M6PR (Cation-dependent mannose-6-phosphate receptor) in Bos taurus

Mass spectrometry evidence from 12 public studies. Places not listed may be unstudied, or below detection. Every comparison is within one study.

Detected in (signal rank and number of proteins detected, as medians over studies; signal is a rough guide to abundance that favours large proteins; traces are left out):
- cumulus cells  #370 of 2100 (1 study)
- myoblasts  #620 of 4800 (1 study)
- testis  #780 of 4400 (1 study)
- peripheral blood lymphocytes  #550 of 1900 (1 study)
- soft palate epithelial cells (Bos taurus with Foot-and-mouth disease virus)  #650 of 2400 (1 study)
- liver  #450 of 720 (1 study)
- corpus luteum  #900 of 1700 (1 study)
- granulosa cells  #1600 of 4100 (1 study)
- kidney  #1900 of 5200 (1 study)
- rumen epithelium  #1500 of 3000 (1 study)
- arcuate nucleus  #1800 of 4300 (1 study)
- anterior pituitary  #2300 of 3800 (1 study)